Title: Bos taurus ARL6 (ADP-ribosylation factor-like protein 6) [Q0IIM2]

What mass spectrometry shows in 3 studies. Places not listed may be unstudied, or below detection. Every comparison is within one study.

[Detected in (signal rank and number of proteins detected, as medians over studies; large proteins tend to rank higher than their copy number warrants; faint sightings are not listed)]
anterior pituitary — no. 1900 of 3800 (1 study)
arcuate nucleus — no. 2300 of 4300 (1 study)
kidney — no. 2700 of 5200 (1 study)